Title: Effect of myriocin on the plasma lipidome of Ldlr-/- mice on a trans-fat diet

Male and female Ldlr-/- mice, which lack the LDL receptor and develop atherosclerosis, were fed a 60% fat diet based on partially hydrogenated vegetable shortening for 16 weeks, with or without myriocin added at 2.2 mg/kg of diet. Myriocin inhibits serine palmitoyltransferase, the rate-limiting first step of ceramide and sphingolipid synthesis, and has been used to test whether sphingolipids drive diet-induced atherosclerosis. Plasma glycerolipids, glycerophospholipids and cholesteryl esters were compared by LC-MS.

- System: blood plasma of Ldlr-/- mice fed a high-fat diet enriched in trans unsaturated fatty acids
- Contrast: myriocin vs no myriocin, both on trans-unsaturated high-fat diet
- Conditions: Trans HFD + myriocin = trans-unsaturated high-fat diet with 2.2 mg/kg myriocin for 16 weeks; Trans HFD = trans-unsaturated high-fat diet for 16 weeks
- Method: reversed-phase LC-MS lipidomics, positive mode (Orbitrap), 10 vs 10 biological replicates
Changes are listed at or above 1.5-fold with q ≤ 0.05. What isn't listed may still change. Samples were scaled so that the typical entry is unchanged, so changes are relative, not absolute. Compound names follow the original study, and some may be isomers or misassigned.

Of 168 compounds tested, 18 were higher and 54 lower in “Trans HFD + myriocin” than in “Trans HFD”.

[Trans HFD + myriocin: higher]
compound,factor
PE 40:8,5.5x
TG 50:0,3.8x
TG 48:0,3.7x
TG 52:0,3.1x
CE 20:5,3.1x
CE 16:0,3x
CE 24:5,2.8x
PE 36:3,2.7x
PE 34:2,2.6x
CE 18:0,2.4x
CE 24:6,2.4x
LPC 18:3,2.4x
CE 20:1,2.4x
DG 32:2,2.3x
PE 36:2,2.2x
CE 18:3,2.2x
DG 36:0,2.1x
PE 36:1,2.1x

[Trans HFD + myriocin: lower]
name,factor
DG 38:6,11x
DG 36:1,4.8x
DG 38:5,4.3x
DG 38:1,4.1x
TG 58:2,3.5x
DG 34:3,3.2x
DG 38:3,3.2x
TG 56:2,3.2x
TG 58:3,3.1x
TG 54:2,2.9x
TG 60:5,2.8x
DG 34:1,2.8x
DG 38:4,2.8x
TG 60:4,2.8x
TG 48:3,2.8x
DG 36:2,2.7x
TG 60:3,2.6x
TG 60:2,2.5x
TG 60:1,2.4x
TG 56:3,2.4x
DG 36:3,2.4x
TG 56:1,2.2x
TG 50:4,2.2x
TG 50:5,2.2x
TG 60:7,2.2x
TG 56:8,2.2x
TG 56:7,2.1x
TG 58:1,2x
TG 58:8,2x
TG 56:6,2x
TG 54:7,2x
TG 58:4,2x
TG 48:2,2x
TG 58:6,1.9x
TG 50:6,1.9x
TG 50:3,1.9x
TG 54:1,1.9x
TG 54:6,1.9x
TG 54:8,1.9x
TG 50:7,1.9x
TG 60:6,1.8x
TG 54:3,1.8x
TG 54:5,1.8x
DG 36:4,1.7x
DG 38:2,1.7x
TG 58:7,1.7x
TG 54:4,1.7x
TG 58:5,1.6x
TG 60:8,1.6x
TG 52:6,1.6x
TG 52:5,1.6x
TG 50:2,1.6x
TG 52:7,1.6x
TG 52:1,1.5x

Diacylglycerols fall most sharply with myriocin (DG 38:6 about 11-fold, DG 36:1 and DG 38:5 over 4-fold), along with many triglycerides, especially long-chain species such as TG 58:2 and the TG 60 series. A smaller set rises, including fully saturated TG 48:0, 50:0 and 52:0, saturated cholesteryl esters CE 16:0 and CE 18:0, and several PE species. Groups mix male and female mice.